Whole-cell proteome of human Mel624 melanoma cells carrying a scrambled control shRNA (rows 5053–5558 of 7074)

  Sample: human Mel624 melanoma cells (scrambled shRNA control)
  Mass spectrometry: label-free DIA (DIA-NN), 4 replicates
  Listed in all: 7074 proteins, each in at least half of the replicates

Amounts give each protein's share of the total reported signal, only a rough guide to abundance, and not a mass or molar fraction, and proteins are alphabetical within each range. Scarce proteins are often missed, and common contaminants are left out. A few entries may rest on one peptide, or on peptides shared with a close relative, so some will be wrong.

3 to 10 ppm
symbol	name
AAGAB	Alpha- and gamma-adaptin-binding protein p34
ABAT	4-aminobutyrate aminotransferase, mitochondrial
ABCB10	ATP-binding cassette sub-family B member 10, mitochondrial
ACO1	Cytoplasmic aconitate hydratase
ACTR1A	Alpha-centractin
ACTR5	Actin-related protein 5
ADA	Adenosine deaminase
ADARB1	Double-stranded RNA-specific editase 1
ADGRG6	Adhesion G-protein coupled receptor G6
ADNP2	Activity-dependent neuroprotector homeobox protein 2
AFF3	AF4/FMR2 family member 3
AGO1	Protein argonaute-1
AHCYL2	Adenosylhomocysteinase 3
AKR1B10	Aldo-keto reductase family 1 member B10
AKT1/AKT2/AKT3	RAC-alpha serine/threonine-protein kinase
AKT3	RAC-gamma serine/threonine-protein kinase
ALDH1L2	Mitochondrial 10-formyltetrahydrofolate dehydrogenase
ALG2	Alpha-1,3/1,6-mannosyltransferase ALG2
ANAPC4	Anaphase-promoting complex subunit 4
ANAPC5	Anaphase-promoting complex subunit 5
ANKHD1	Ankyrin repeat and KH domain-containing protein 1
ANKRD11	Ankyrin repeat domain-containing protein 11
ANKRD27	Ankyrin repeat domain-containing protein 27
ANKS1A	Ankyrin repeat and SAM domain-containing protein 1A
ANXA1	Annexin A1
AP3B2	AP-3 complex subunit beta-2
APC	Adenomatous polyposis coli protein
APLP2	Amyloid beta precursor like protein 2
APOBEC3A/APOBEC3B	DNA dC->dU-editing enzyme APOBEC-3A
APTX	Aprataxin
ARFIP2	Arfaptin-2
ARFRP1	ADP-ribosylation factor-related protein 1
ARHGAP1	Rho GTPase-activating protein 1
ARHGEF12	Rho guanine nucleotide exchange factor 12
ARID4A	AT-rich interactive domain-containing protein 4A
ARID5B	AT-rich interactive domain-containing protein 5B
ARNT	Aryl hydrocarbon receptor nuclear translocator
ASF1A	Histone chaperone ASF1A
ASH1L	Histone-lysine N-methyltransferase ASH1L
ATF2	Cyclic AMP-dependent transcription factor ATF-2
ATF7	Cyclic AMP-dependent transcription factor ATF-7
ATP6V0A2	V-type proton ATPase 116 kDa subunit a 2
ATPAF2	ATP synthase mitochondrial F1 complex assembly factor 2
ATRN	Attractin
ATXN7L3B	Ataxin-7-like protein 3B
AVL9	Late secretory pathway protein AVL9 homolog
B3GALT6	Beta-1,3-galactosyltransferase 6
B4GALT5	Beta-1,4-galactosyltransferase 5
BAG1	BAG family molecular chaperone regulator 1
BAG4	BAG family molecular chaperone regulator 4
BAZ2B	Bromodomain adjacent to zinc finger domain protein 2B
BCAR3	Breast cancer anti-estrogen resistance protein 3
BHLHE41	Class E basic helix-loop-helix protein 41
BIRC5	Baculoviral IAP repeat-containing protein 5
BIRC6	Dual E2 ubiquitin-conjugating enzyme/E3 ubiquitin-protein ligase BIRC6
BLOC1S4	Biogenesis of lysosome-related organelles complex 1 subunit 4
BRAT1	Integrator complex assembly factor BRAT1
BRCA2	Breast cancer type 2 susceptibility protein
BTN3A2	Butyrophilin subfamily 3 member A2
C19orf12	Protein C19orf12
C1orf21	Uncharacterized protein C1orf21
C6orf47	Uncharacterized protein C6orf47
CA8	Carbonic anhydrase-related protein
CAB39	Calcium-binding protein 39
CABIN1	Calcineurin-binding protein cabin-1
CAMKMT	Calmodulin-lysine N-methyltransferase
CAPN15	Calpain-15
CASC3	Protein CASC3
CASK	Peripheral plasma membrane protein CASK
CASP6	Caspase-6
CBL	E3 ubiquitin-protein ligase CBL
CBX2	Chromobox protein homolog 2
CCDC90B	Coiled-coil domain-containing protein 90B, mitochondrial
CCN3	CCN family member 3
CCNH	Cyclin-H
CCNL2	Cyclin-L2
CCNYL1	Cyclin-Y-like protein 1
CDC123	Translation initiation factor eIF2 assembly protein
CDC23	Cell division cycle protein 23 homolog
CDC42EP4	Cdc42 effector protein 4
CDK4	Cyclin-dependent kinase 4
CENPO	Centromere protein O
CENPT	Centromere protein T
CFAP298	Cilia- and flagella-associated protein 298
CGREF1	Cell growth regulator with EF hand domain protein 1
CHCHD7	Coiled-coil-helix-coiled-coil-helix domain-containing protein 7
CHEK2	Serine/threonine-protein kinase Chk2
CHL1	Neural cell adhesion molecule L1-like protein
CHPF2	Chondroitin sulfate glucuronyltransferase
CIC	Protein capicua homolog
CNNM4/CNNM2	Metal transporter CNNM4
CNOT11	CCR4-NOT transcription complex subunit 11
COG2	Conserved oligomeric Golgi complex subunit 2
COG4	Conserved oligomeric Golgi complex subunit 4
COG6	Conserved oligomeric Golgi complex subunit 6
COG7	Conserved oligomeric Golgi complex subunit 7
COL5A2	Collagen alpha-2(V) chain
COMMD4	COMM domain-containing protein 4
COMMD5	COMM domain-containing protein 5
CPEB2	Cytoplasmic polyadenylation element-binding protein 2
CPPED1	Serine/threonine-protein phosphatase CPPED1
CRAT	Carnitine O-acetyltransferase
CREBBP	CREB-binding protein
CTAGE9	cTAGE family member 9
CTU2	Cytoplasmic tRNA 2-thiolation protein 2
CUL5	Cullin-5
CWC27	Spliceosome-associated protein CWC27 homolog
CYBC1	Cytochrome b-245 chaperone 1
CYP20A1	Cytochrome P450 20A1
CYP2D7/CYP2D6	Cytochrome P450 2D7
CYP2U1	Cytochrome P450 2U1
CYTH3	Cytohesin-3
DAPK3	Death-associated protein kinase 3
DBR1	Lariat debranching enzyme
DCBLD2	Discoidin, CUB and LCCL domain-containing protein 2
DCK	Deoxycytidine kinase
DCTD	Deoxycytidylate deaminase
DDAH2	Putative hydrolase DDAH2
DHRS11	Dehydrogenase/reductase SDR family member 11
DHX34	Probable ATP-dependent RNA helicase DHX34
DIRAS1	GTP-binding protein Di-Ras1
DOCK4	Dedicator of cytokinesis protein 4
DPP9	Dipeptidyl peptidase 9
DRG2	Developmentally-regulated GTP-binding protein 2
DTNA	Dystrobrevin alpha
DTNBP1	Dysbindin
DTX3L	E3 ubiquitin-protein ligase DTX3L
DUS1L	tRNA-dihydrouridine(16/17) synthase [NAD(P)(+)]-like
DUS2	tRNA-dihydrouridine(20) synthase [NAD(P)+]-like
DUSP12	Dual specificity protein phosphatase 12
DUSP22	Dual specificity protein phosphatase 22
DVL2	Segment polarity protein dishevelled homolog DVL-2
DYRK1A	Dual specificity tyrosine-phosphorylation-regulated kinase 1A
EAF1	ELL-associated factor 1
EDEM2	ER degradation-enhancing alpha-mannosidase-like protein 2
EIF2AK4	eIF-2-alpha kinase GCN2
ELF2	ETS-related transcription factor Elf-2
ELP1	Elongator complex protein 1
EME1	Structure-specific endonuclease subunit EME1
ENOPH1	Enolase-phosphatase E1
EPN2	Epsin-2
ETS1	Protein C-ets-1
EXOC8	Exocyst complex component 8
FADS3	Fatty acid desaturase 3
FAM177A1	Protein FAM177A1
FAM76A	Protein FAM76A
FAM76B	Protein FAM76B
FBRS	Probable fibrosin-1
FBXL18	F-box/LRR-repeat protein 18
FBXO28	F-box only protein 28
FIBP	Acidic fibroblast growth factor intracellular-binding protein
FKBP5	Peptidyl-prolyl cis-trans isomerase FKBP5
FKRP	Ribitol 5-phosphate transferase FKRP
FLCN	Folliculin
FMNL3	Formin-like protein 3
FN3KRP	Ketosamine-3-kinase
FNTA	Protein farnesyltransferase/geranylgeranyltransferase type-1 subunit alpha
FURIN	Furin
FXN	Frataxin, mitochondrial
GABPA	GA-binding protein alpha chain
GABPB1	GA-binding protein subunit beta-1
GALM	Galactose mutarotase
GALNS	N-acetylgalactosamine-6-sulfatase
GAS7	Growth arrest-specific protein 7
GATAD1	GATA zinc finger domain-containing protein 1
GATD1	Glutamine amidotransferase-like class 1 domain-containing protein 1
GCC1	GRIP and coiled-coil domain-containing protein 1
GCFC2	Intron Large complex component GCFC2
GINS3	DNA replication complex GINS protein PSF3
GINS4	DNA replication complex GINS protein SLD5
GLCE	D-glucuronyl C5-epimerase
GNE	Bifunctional UDP-N-acetylglucosamine 2-epimerase/N-acetylmannosamine kinase
GNPTAB	N-acetylglucosamine-1-phosphotransferase subunits alpha/beta
GPALPP1	GPALPP motifs-containing protein 1
GPRIN3	G protein-regulated inducer of neurite outgrowth 3
GPT2	Alanine aminotransferase 2
GRB10	Growth factor receptor-bound protein 10
GRK2	Beta-adrenergic receptor kinase 1
GSTZ1	Maleylacetoacetate isomerase
GTF2A1/GTF2A1L	Transcription initiation factor IIA subunit 1
GTF2E1	General transcription factor IIE subunit 1
GTF2E2	Transcription initiation factor IIE subunit beta
GULP1	PTB domain-containing engulfment adapter protein 1
GYG2	Glycogenin-2
HAPLN3	Hyaluronan and proteoglycan link protein 3
HAUS6	HAUS augmin-like complex subunit 6
HECTD1	E3 ubiquitin-protein ligase HECTD1
HEG1	Protein HEG homolog 1
HELZ2	3'-5' exoribonuclease HELZ2
HINT3	Adenosine 5'-monophosphoramidase HINT3
HLA-E	HLA class I histocompatibility antigen, alpha chain E
HPS5	BLOC-2 complex member HPS5
HSF1	Heat shock factor protein 1
HSPA7	Putative heat shock 70 kDa protein 7
HUS1	Checkpoint protein HUS1
ICE2	Little elongation complex subunit 2
IGFBP7	Insulin-like growth factor-binding protein 7
IKBKG	NF-kappa-B essential modulator
INPP5K	Inositol polyphosphate 5-phosphatase K
IPO13	Importin-13
IREB2	Iron-responsive element-binding protein 2
IRF2	Interferon regulatory factor 2
IRF2BP1	Interferon regulatory factor 2-binding protein 1
ITSN1/ITSN2	Intersectin-1
JADE1	Protein Jade-1
JADE3	Protein Jade-3
JAK1	Tyrosine-protein kinase JAK1
JUND	Transcription factor JunD
KANSL1	KAT8 regulatory NSL complex subunit 1
KANSL2	KAT8 regulatory NSL complex subunit 2
KANSL3	KAT8 regulatory NSL complex subunit 3
KAT2B	Histone acetyltransferase KAT2B
KCMF1	E3 ubiquitin-protein ligase KCMF1
KHDC4	KH homology domain-containing protein 4
KIF11	Kinesin-like protein KIF11
KIF13A/KIF13B	Kinesin-like protein KIF13A
KIF16B	Kinesin-like protein KIF16B
KIF18B/KIF18A	Kinesin-like protein KIF18B
KLC2	Kinesin light chain 2
KLHL7	Kelch-like protein 7
KNTC1	Kinetochore-associated protein 1
KTI12	Protein KTI12 homolog
LDLR	Low-density lipoprotein receptor
LIMCH1	LIM and calponin homology domains-containing protein 1
LNPEP	Leucyl-cystinyl aminopeptidase
LRP10	Low-density lipoprotein receptor-related protein 10
LYN	Tyrosine-protein kinase Lyn
LYST	Lysosomal-trafficking regulator
LZTFL1	Leucine zipper transcription factor-like protein 1
MAD2L1	Mitotic spindle assembly checkpoint protein MAD2A
MAP3K7	Mitogen-activated protein kinase kinase kinase 7
MAPKAPK5	MAP kinase-activated protein kinase 5
MAPRE3	Microtubule-associated protein RP/EB family member 3
MCUR1	Mitochondrial calcium uniporter regulator 1
ME1	NADP-dependent malic enzyme
MEAK7	MTOR-associated protein MEAK7
MED13L	Mediator of RNA polymerase II transcription subunit 13-like
MED18	Mediator of RNA polymerase II transcription subunit 18
METTL1	tRNA (guanine-N(7)-)-methyltransferase
MGAT1	Alpha-1,3-mannosyl-glycoprotein 2-beta-N-acetylglucosaminyltransferase
MIB1	E3 ubiquitin-protein ligase MIB1
MICAL3	[F-actin]-monooxygenase MICAL3
MINDY1	Ubiquitin carboxyl-terminal hydrolase MINDY-1
MLH1	DNA mismatch repair protein Mlh1
MMS19	MMS19 nucleotide excision repair protein homolog
MOB4	MOB-like protein phocein
MREG	Melanoregulin
MRFAP1	MORF4 family-associated protein 1
MRPL36	Large ribosomal subunit protein bL36m
MSH3	DNA mismatch repair protein Msh3
MSTO1	Protein misato homolog 1
MTMR6	Phosphatidylinositol-3,5-bisphosphate 3-phosphatase MTMR6
MTRR	Methionine synthase reductase
MUS81	Structure-specific endonuclease subunit MUS81
MVB12A	Multivesicular body subunit 12A
MVD	Diphosphomevalonate decarboxylase
MVK	Mevalonate kinase
MYL10	Myosin regulatory light chain 10
MYO19	Unconventional myosin-XIX
MZT1	Mitotic-spindle organizing protein 1
MZT2B/MZT2A	Mitotic-spindle organizing protein 2B
NACC1	Nucleus accumbens-associated protein 1
NECAP1	Adaptin ear-binding coat-associated protein 1
NEDD1	Protein NEDD1
NEDD9	Enhancer of filamentation 1
NEK7	Serine/threonine-protein kinase Nek7
NELFCD	Negative elongation factor C/D
NEU3	Sialidase-3
NF1	Neurofibromin
NIF3L1	NIF3-like protein 1
NIPSNAP3A	Protein NipSnap homolog 3A
NKIRAS2	NF-kappa-B inhibitor-interacting Ras-like protein 2
NMI	N-myc-interactor
NPHP3	Nephrocystin-3
NRBF2	Nuclear receptor-binding factor 2
NRBP1	Nuclear receptor-binding protein
NRCAM	Neuronal cell adhesion molecule
NRDC	Nardilysin
NT5C2	Cytosolic purine 5'-nucleotidase
NTMT1	N-terminal Xaa-Pro-Lys N-methyltransferase 1
NUB1	NEDD8 ultimate buster 1
NUDT3	Diphosphoinositol polyphosphate phosphohydrolase 1
NUDT8	Mitochondrial coenzyme A diphosphatase NUDT8
OAF	Out at first protein homolog
OGA	Protein O-GlcNAcase
ORAI1	Calcium release-activated calcium channel protein 1
ORC3	Origin recognition complex subunit 3
ORC4	Origin recognition complex subunit 4
OSGEP	tRNA N6-adenosine threonylcarbamoyltransferase
P2RX4	P2X purinoceptor 4
PACS1	Phosphofurin acidic cluster sorting protein 1
PALLD	Palladin
PARD6G	Partitioning defective 6 homolog gamma
PARP9	Protein mono-ADP-ribosyltransferase PARP9
PAXX	Protein PAXX
PCBD1	Pterin-4-alpha-carbinolamine dehydratase
PCGF2	Polycomb group RING finger protein 2
PCIF1	mRNA (2'-O-methyladenosine-N(6)-)-methyltransferase
PCNX4	Pecanex-like protein 4
PDE4DIP/CDK5RAP2	Myomegalin
PDLIM4	PDZ and LIM domain protein 4
PDLIM5	PDZ and LIM domain protein 5
PDLIM7	PDZ and LIM domain protein 7
PDRG1	p53 and DNA damage-regulated protein 1
PDSS1	All trans-polyprenyl-diphosphate synthase PDSS1
PEDS1	Plasmanylethanolamine desaturase 1
PEG10	Retrotransposon-derived protein PEG10
PEX26	Peroxisome assembly protein 26
PHLDA1	Pleckstrin homology-like domain family A member 1
PI4KA	Phosphatidylinositol 4-kinase alpha
PIAS1	E3 SUMO-protein ligase PIAS1
PIGG	GPI ethanolamine phosphate transferase 2, catalytic subunit
PIGU	GPI-anchor transamidase component PIGU
PIKFYVE	1-phosphatidylinositol 3-phosphate 5-kinase
PISD	Phosphatidylserine decarboxylase proenzyme, mitochondrial
PITHD1	PITH domain-containing protein 1
PITPNA	Phosphatidylinositol transfer protein alpha isoform
PKNOX2	Homeobox protein PKNOX2
PLCG1	1-phosphatidylinositol 4,5-bisphosphate phosphodiesterase gamma-1
PLEKHA6	Pleckstrin homology domain-containing family A member 6
PLPP2	Phospholipid phosphatase 2
PLXND1	Plexin-D1
PMF1	Polyamine-modulated factor 1
POLA1	DNA polymerase alpha catalytic subunit
POLA2	DNA polymerase alpha subunit B
POLD4	DNA polymerase delta subunit 4
POLR3B	DNA-directed RNA polymerase III subunit RPC2
POLR3G	DNA-directed RNA polymerase III subunit RPC7
POMGNT2	Protein O-linked-mannose beta-1,4-N-acetylglucosaminyltransferase 2
POMK	Protein O-mannose kinase
PPM1L	Protein phosphatase 1L
PPP1R2	Protein phosphatase inhibitor 2
PPP2R1B	Serine/threonine-protein phosphatase 2A 65 kDa regulatory subunit A beta isoform
PPP2R2C	Serine/threonine-protein phosphatase 2A 55 kDa regulatory subunit B gamma isoform
PPP2R5A	Serine/threonine-protein phosphatase 2A 56 kDa regulatory subunit alpha isoform
PPP3CA	Protein phosphatase 3 catalytic subunit alpha
PPP3CB	Serine/threonine-protein phosphatase 2B catalytic subunit beta isoform
PPP4R3A	Serine/threonine-protein phosphatase 4 regulatory subunit 3A
PPP4R3B	Serine/threonine-protein phosphatase 4 regulatory subunit 3B
PPTC7	Protein phosphatase PTC7 homolog
PRCP	Lysosomal Pro-X carboxypeptidase
PRICKLE3	Prickle planar cell polarity protein 3
PRIM2	DNA primase large subunit
PRKAR1A	cAMP-dependent protein kinase type I-alpha regulatory subunit
PRNP	Major prion protein
PSMB9	Proteasome subunit beta type-9
PSMG1	Proteasome assembly chaperone 1
PTPN13	Tyrosine-protein phosphatase non-receptor type 13
PTPRM	Receptor-type tyrosine-protein phosphatase mu
PTPRZ1	Receptor-type tyrosine-protein phosphatase zeta
QRICH1	Transcriptional regulator QRICH1
RAB3GAP1	Rab3 GTPase-activating protein catalytic subunit
RABEP1	Rab GTPase-binding effector protein 1
RABGGTA	Geranylgeranyl transferase type-2 subunit alpha
RAPH1	Ras-associated and pleckstrin homology domains-containing protein 1
RBMS2	RNA-binding motif, single-stranded-interacting protein 2
REEP3	Receptor expression-enhancing protein 3
RELL1	RELT-like protein 1
RICTOR	Rapamycin-insensitive companion of mTOR
RNF121	E3 ubiquitin ligase RNF121
RPAP1	RNA polymerase II-associated protein 1
RPP25L	Ribonuclease P protein subunit p25-like protein
RPS6KB2	Ribosomal protein S6 kinase beta-2
RTL8C	Retrotransposon Gag-like protein 8C
RTN2	Reticulon-2
RWDD4	RWD domain-containing protein 4
SACS	Sacsin
SAMHD1	Deoxynucleoside triphosphate triphosphohydrolase SAMHD1
SCLY	Selenocysteine lyase
SEC16A	Protein transport protein Sec16A
SECISBP2L	Selenocysteine insertion sequence-binding protein 2-like
SELENOO	Protein adenylyltransferase SelO, mitochondrial
SEMA3C	Semaphorin-3C
SENP7	Sentrin-specific protease 7
SERPINB6	Serpin B6
SERPINB8	Serpin B8
SETX	Probable helicase senataxin
SFT2D1	Vesicle transport protein SFT2A
SGO1	Shugoshin 1
SHISA2	Protein shisa-2 homolog
SIKE1	Suppressor of IKBKE 1
SIRT1	NAD-dependent protein deacetylase sirtuin-1
SLAIN2	SLAIN motif-containing protein 2
SLC12A4	Solute carrier family 12 member 4
SLC25A28	Mitoferrin-2
SLC35E1	Solute carrier family 35 member E1
SLC6A8	Sodium- and chloride-dependent creatine transporter 1
SLC7A6OS	Probable RNA polymerase II nuclear localization protein SLC7A6OS
SMAD3/SMAD2	Mothers against decapentaplegic homolog 3
SMAP2	Stromal membrane-associated protein 2
SMG7	Nonsense-mediated mRNA decay factor SMG7
SMPD1	Sphingomyelin phosphodiesterase
SNRNP48	U11/U12 small nuclear ribonucleoprotein 48 kDa protein
SNX17	Sorting nexin-17
SP1	Transcription factor Sp1
SPAG7	Sperm-associated antigen 7
SPINDOC	Spindlin interactor and repressor of chromatin-binding protein
SSH1	Protein phosphatase Slingshot homolog 1
SSH3	Protein phosphatase Slingshot homolog 3
STAG3	Cohesin subunit SA-3
STARD10	START domain-containing protein 10
STARD13	StAR-related lipid transfer protein 13
STAT5B	Signal transducer and activator of transcription 5B
STIM2	Stromal interaction molecule 2
STK11IP	Serine/threonine-protein kinase 11-interacting protein
SVIL	Supervillin
TAF1C	TATA box-binding protein-associated factor RNA polymerase I subunit C
TAF3	Transcription initiation factor TFIID subunit 3
TAF5L	TAF5-like RNA polymerase II p300/CBP-associated factor-associated factor 65 kDa subunit 5L
TAF7	Transcription initiation factor TFIID subunit 7
TAF9B	Transcription initiation factor TFIID subunit 9B
TARBP1	tRNA (guanosine(18)-2'-O)-methyltransferase TARBP1
TARBP2	RISC-loading complex subunit TARBP2
TATDN1	Deoxyribonuclease TATDN1
TAX1BP1	Tax1-binding protein 1
TBC1D16	TBC1 domain family member 16
TBK1	Serine/threonine-protein kinase TBK1
TBRG1	Transforming growth factor beta regulator 1
TBX2	T-box transcription factor TBX2
TDRD7	Tudor domain-containing protein 7
TENM3	Teneurin-3
TFPT	TCF3 fusion partner
TGM2	Protein-glutamine gamma-glutamyltransferase 2
THG1L	Probable tRNA(His) guanylyltransferase
TIMELESS	Protein timeless homolog
TJP2	Tight junction protein 2
TLR9	Toll-like receptor 9
TMBIM1	Protein lifeguard 3
TMEM128	Transmembrane protein 128
TMEM131	Transmembrane protein 131
TMEM184C	Transmembrane protein 184C
TMEM186	Transmembrane protein 186
TMEM50A	Transmembrane protein 50A
TNC	Tenascin
TOPBP1	DNA topoisomerase 2-binding protein 1
TP53BP2	Apoptosis-stimulating of p53 protein 2
TPPP	Tubulin polymerization-promoting protein
TPRN	Taperin
TRAPPC1	Trafficking protein particle complex subunit 1
TRAPPC13	Trafficking protein particle complex subunit 13
TRIM11	E3 ubiquitin-protein ligase TRIM11
TRIM2	Tripartite motif-containing protein 2
TRIM65	E3 ubiquitin-protein ligase TRIM65
TRIP10	Cdc42-interacting protein 4
TTF1	Transcription termination factor 1
TTK	Dual specificity protein kinase TTK
TTYH2	Protein tweety homolog 2
TUBGCP3	Gamma-tubulin complex component 3
TUBGCP6	Gamma-tubulin complex component 6
TUT1	Speckle targeted PIP5K1A-regulated poly(A) polymerase
TXLNG	Gamma-taxilin
UAP1	UDP-N-acetylhexosamine pyrophosphorylase
UBAP2	Ubiquitin-associated protein 2
UBE2E3	Ubiquitin-conjugating enzyme E2 E3
UBE2J1	Ubiquitin-conjugating enzyme E2 J1
UBL7	Ubiquitin-like protein 7
UBP1	Upstream-binding protein 1
UBR1	E3 ubiquitin-protein ligase UBR1
UBR7	Putative E3 ubiquitin-protein ligase UBR7
UQCR10	Cytochrome b-c1 complex subunit 9
URI1	Unconventional prefoldin RPB5 interactor 1
USP13	Ubiquitin carboxyl-terminal hydrolase 13
USP16	Ubiquitin carboxyl-terminal hydrolase 16
USP32	Ubiquitin carboxyl-terminal hydrolase 32
UST	Uronyl 2-sulfotransferase
VAMP4	Vesicle-associated membrane protein 4
VLDLR	Very low-density lipoprotein receptor
VMP1	Vacuole membrane protein 1
VPS26B	Vacuolar protein sorting-associated protein 26B
VPS33B	Vacuolar protein sorting-associated protein 33B
VPS37C	Vacuolar protein sorting-associated protein 37C
VPS41	Vacuolar protein sorting-associated protein 41 homolog
VPS53	Vacuolar protein sorting-associated protein 53 homolog
VPS8	Vacuolar protein sorting-associated protein 8 homolog
WDR89	WD repeat-containing protein 89
WDTC1	WD and tetratricopeptide repeats protein 1
WRAP53	Telomerase Cajal body protein 1
WWP2	NEDD4-like E3 ubiquitin-protein ligase WWP2
WWTR1	WW domain-containing transcription regulator protein 1
XIAP	E3 ubiquitin-protein ligase XIAP
XPOT	Exportin-T
XPR1	Solute carrier family 53 member 1
ZBTB10	Zinc finger and BTB domain-containing protein 10
ZBTB24	Zinc finger and BTB domain-containing protein 24
ZBTB33	Transcriptional regulator Kaiso
ZBTB7A	Zinc finger and BTB domain-containing protein 7A
ZC3HAV1L	Zinc finger CCCH-type antiviral protein 1-like
ZCCHC10	Zinc finger CCHC domain-containing protein 10
ZCCHC4	rRNA N(6)-adenosine-methyltransferase ZCCHC4
ZCCHC7	Zinc finger CCHC domain-containing protein 7
ZDHHC17	Palmitoyltransferase ZDHHC17
ZDHHC6	Palmitoyltransferase ZDHHC6
ZFAND6	AN1-type zinc finger protein 6
ZNF280D	Zinc finger protein 280D
ZNF30	Zinc finger protein 30
ZNF317	Zinc finger protein 317
ZNF330	Zinc finger protein 330
ZNF451	E3 SUMO-protein ligase ZNF451
ZNF462	Zinc finger protein 462
ZNF608	Zinc finger protein 608
ZNF655	Zinc finger protein 655
ZNF793	Zinc finger protein 793
ZNF804B/GPATCH8	Zinc finger protein 804B
ZNRF2	E3 ubiquitin-protein ligase ZNRF2
ZSCAN21	Zinc finger and SCAN domain-containing protein 21
ZZZ3	ZZ-type zinc finger-containing protein 3